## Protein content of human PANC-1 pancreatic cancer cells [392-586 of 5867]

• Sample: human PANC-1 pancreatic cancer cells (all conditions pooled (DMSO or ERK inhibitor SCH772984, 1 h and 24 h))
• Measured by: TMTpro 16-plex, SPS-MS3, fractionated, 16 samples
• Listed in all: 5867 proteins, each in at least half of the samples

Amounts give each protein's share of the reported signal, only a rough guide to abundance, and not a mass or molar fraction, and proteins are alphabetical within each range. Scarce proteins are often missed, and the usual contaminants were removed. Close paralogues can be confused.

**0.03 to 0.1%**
symbol	description
ABCE1	ATP-binding cassette sub-family E member 1
ABCF1	ATP-binding cassette sub-family F member 1
ACIN1	Apoptotic chromatin condensation inducer in the nucleus
ACTR3	Actin-related protein 3
ADRM1	Proteasomal ubiquitin receptor ADRM1
ALDH18A1	Delta-1-pyrroline-5-carboxylate synthase
ALDOC	Fructose-bisphosphate aldolase C
ANP32A	Acidic leucine-rich nuclear phosphoprotein 32 family member A
ANPEP	Aminopeptidase N
ANXA11	Annexin A11
AP3B1	AP-3 complex subunit beta-1
AP3D1	AP-3 complex subunit delta-1
ARCN1	Coatomer subunit delta
BCAP31	B-cell receptor-associated protein 31
CACYBP	Calcyclin-binding protein
CAPN1	Calpain-1 catalytic subunit
CAPZB	F-actin-capping protein subunit beta
CDC5L	Cell division cycle 5-like protein
CDK1	Cyclin-dependent kinase 1
CENPF	Centromere protein F
CHORDC1	Cysteine and histidine-rich domain-containing protein 1
CLIC4	Chloride intracellular channel protein 4
CLIP1	CAP-Gly domain-containing linker protein 1
CORO1C	Coronin-1C
CSTB	Cystatin-B
CUL4B	Cullin-4B
DARS1	Aspartate--tRNA ligase, cytoplasmic
DBN1	Drebrin
DDB1	DNA damage-binding protein 1
DDT/DDTL	D-dopachrome decarboxylase
DDX39B	Spliceosome RNA helicase DDX39B
DHX15	ATP-dependent RNA helicase DHX15
DLD	Dihydrolipoyl dehydrogenase, mitochondrial
DNM1L	Dynamin-1-like protein
DNMT1	DNA (cytosine-5)-methyltransferase 1
DPP3	Dipeptidyl peptidase 3
DSTN	Destrin
ECPAS	Proteasome adapter and scaffold protein ECM29
EIF2S1	Eukaryotic translation initiation factor 2 subunit 1
EIF2S2	Eukaryotic translation initiation factor 2 subunit 2
EIF3D	Eukaryotic translation initiation factor 3 subunit D
EIF3G	Eukaryotic translation initiation factor 3 subunit G
EIF3K	Eukaryotic translation initiation factor 3 subunit K
EIF4B	Eukaryotic translation initiation factor 4B
EIF4H	Eukaryotic translation initiation factor 4H
EIF5A/EIF5AL1	Eukaryotic translation initiation factor 5A-1
ELAVL1	ELAV-like protein 1
ERGIC1	Endoplasmic reticulum-Golgi intermediate compartment protein 1
ERP29	Endoplasmic reticulum resident protein 29
ESYT1	Extended synaptotagmin-1
ETF1	Eukaryotic peptide chain release factor subunit 1
FUBP1	Far upstream element-binding protein 1
FXR1	RNA-binding protein FXR1
GBF1	Golgi-specific brefeldin A-resistance guanine nucleotide exchange factor 1
GFPT1	Glutamine--fructose-6-phosphate aminotransferase [isomerizing] 1
GLOD4	Glyoxalase domain-containing protein 4
GLRX3	Glutaredoxin-3
HARS1	Histidine--tRNA ligase, cytoplasmic
HCFC1	Host cell factor 1
HEXB	Beta-hexosaminidase subunit beta
HK1	Hexokinase-1
HSD17B10	3-hydroxyacyl-CoA dehydrogenase type-2
IARS2	Isoleucine--tRNA ligase, mitochondrial
ICAM1	Intercellular adhesion molecule 1
IDE	Insulin-degrading enzyme
IDH2	Isocitrate dehydrogenase [NADP], mitochondrial
IGF2BP1	Insulin-like growth factor 2 mRNA-binding protein 1
ILF2	Interleukin enhancer-binding factor 2
IPO9	Importin-9
ITPA	Inosine triphosphate pyrophosphatase
LAP3	Cytosol aminopeptidase
LRRFIP1	Leucine-rich repeat flightless-interacting protein 1
LTA4H	Leukotriene A-4 hydrolase
MACROH2A1	Core histone macro-H2A.1
MAPRE1	Microtubule-associated protein RP/EB family member 1
MCM4	DNA replication licensing factor MCM4
MCM5	DNA replication licensing factor MCM5
MCM6	DNA replication licensing factor MCM6
METAP2	Methionine aminopeptidase 2
MSH2	DNA mismatch repair protein Msh2
MYBBP1A	Myb-binding protein 1A
NASP	Nuclear autoantigenic sperm protein
NAXE	NAD(P)H-hydrate epimerase
NCEH1	Neutral cholesterol ester hydrolase 1
NCKAP1	Nck-associated protein 1
NDUFS1	NADH-ubiquinone oxidoreductase 75 kDa subunit, mitochondrial
NIT2	Omega-amidase NIT2
NNT	NAD(P) transhydrogenase, mitochondrial
NOLC1	Nucleolar and coiled-body phosphoprotein 1
NOMO2	BOS complex subunit NOMO2
NOP58	Nucleolar protein 58
NSFL1C	NSFL1 cofactor p47
NUP205	Nuclear pore complex protein Nup205
NUP93	Nuclear pore complex protein Nup93
NUP98	Nuclear pore complex protein Nup98-Nup96
OAT	Ornithine aminotransferase, mitochondrial
PAICS	Bifunctional phosphoribosylaminoimidazole carboxylase/phosphoribosylaminoimidazole succinocarboxamide synthetase
PCMT1	Protein-L-isoaspartate(D-aspartate) O-methyltransferase
PEBP1	Phosphatidylethanolamine-binding protein 1
PFDN6	Prefoldin subunit 6
PHB1	Prohibitin 1
PITRM1	Presequence protease, mitochondrial
POR	NADPH--cytochrome P450 reductase
PPL	Periplakin
PPM1G	Protein phosphatase 1G
PPME1	Protein phosphatase methylesterase 1
PPP2R1A	Serine/threonine-protein phosphatase 2A 65 kDa regulatory subunit A alpha isoform
PREP	Prolyl endopeptidase
PRMT1	Protein arginine N-methyltransferase 1
PSAT1	Phosphoserine aminotransferase
PSMA4	Proteasome subunit alpha type-4
PSMA5	Proteasome subunit alpha type-5
PSMB3	Proteasome subunit beta type-3
PSMC2	26S proteasome regulatory subunit 7
PSMC5	26S proteasome regulatory subunit 8
PSMC6	26S proteasome regulatory subunit 10B
PTMA	Prothymosin alpha
PUF60	Poly(U)-binding-splicing factor PUF60
QARS1	Glutamine--tRNA ligase
RAD50	DNA repair protein RAD50
RDX	Radixin
RHPN2	Rhophilin-2
RIF1	Telomere-associated protein RIF1
RNPEP	Aminopeptidase B
RPL10	Large ribosomal subunit protein uL16
RPL13A	Large ribosomal subunit protein uL13
RPL37A	Large ribosomal subunit protein eL43
RPS11	Small ribosomal subunit protein uS17
RPS12	Small ribosomal subunit protein eS12
RPS16	Small ribosomal subunit protein uS9
RPS19	Small ribosomal subunit protein eS19
RPS24	Small ribosomal subunit protein eS24
RPS26/RPS26P11	Small ribosomal subunit protein eS26
RRP12	RRP12-like protein
RSL1D1	Ribosomal L1 domain-containing protein 1
RSU1	Ras suppressor protein 1
RTRAF	RNA transcription, translation and transport factor protein
SAMD4B	Protein Smaug homolog 2
SCP2	Sterol carrier protein 2
SEC24C	Protein transport protein Sec24C
SEC31A	Protein transport protein Sec31A
SEPTIN7	Septin-7
SET	Protein SET
SF3B3	Splicing factor 3B subunit 3
SMARCC2	SWI/SNF complex subunit SMARCC2
SMC1A	Structural maintenance of chromosomes protein 1A
SMC2	Structural maintenance of chromosomes protein 2
SMC3	Structural maintenance of chromosomes protein 3
SMS	Spermine synthase
SNRNP70	U1 small nuclear ribonucleoprotein 70 kDa
SRRM2	Serine/arginine repetitive matrix protein 2
SRRT	Serrate RNA effector molecule homolog
SSRP1	FACT complex subunit SSRP1
ST13/ST13P5/ST13P4	Hsc70-interacting protein
STAT3	Signal transducer and activator of transcription 3
STT3A	Dolichyl-diphosphooligosaccharide--protein glycosyltransferase subunit STT3A
STT3B	Dolichyl-diphosphooligosaccharide--protein glycosyltransferase subunit STT3B
SUPT16H	FACT complex subunit SPT16
TBCD	Tubulin-specific chaperone D
TBCE	Tubulin-specific chaperone E
TES	Testin
TM9SF4	Transmembrane 9 superfamily member 4
TNPO1	Transportin-1
TOMM70	Mitochondrial import receptor subunit TOM70
TOP2A	DNA topoisomerase 2-alpha
TPX2	Targeting protein for Xklp2
TRAP1	Heat shock protein 75 kDa, mitochondrial
TRIM25	E3 ubiquitin/ISG15 ligase TRIM25
TRIP12	E3 ubiquitin-protein ligase TRIP12
TUBB3	Tubulin beta-3 chain
TXNDC5	Thioredoxin domain-containing protein 5
TXNRD1	Thioredoxin reductase 1, cytoplasmic
U2AF2	Splicing factor U2AF 65 kDa subunit
UBA2	SUMO-activating enzyme subunit 2
UBE2N/UBE2NL	Ubiquitin-conjugating enzyme E2 N
UGGT1	UDP-glucose:glycoprotein glucosyltransferase 1
UPF1	Regulator of nonsense transcripts 1
USP7	Ubiquitin carboxyl-terminal hydrolase 7
USP9X	Ubiquitin carboxyl-terminal hydrolase 9X
UTRN	Utrophin
YBX1	Y-box-binding protein 1
YWHAB	14-3-3 protein beta/alpha
YWHAG	14-3-3 protein gamma

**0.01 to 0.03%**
gene	description
CCN1	CCN family member 1
COX7A2	Cytochrome c oxidase subunit 7A2, mitochondrial
EML4	Echinoderm microtubule-associated protein-like 4
HADHB	Trifunctional enzyme subunit beta, mitochondrial
NARS1	Asparagine--tRNA ligase, cytoplasmic
RPL21	Large ribosomal subunit protein eL21
RPL32	Large ribosomal subunit protein eL32
RPS17	Small ribosomal subunit protein eS17
SMC4	Structural maintenance of chromosomes protein 4
SPR	Sepiapterin reductase
SRSF11	Serine/arginine-rich splicing factor 11
UAP1	UDP-N-acetylhexosamine pyrophosphorylase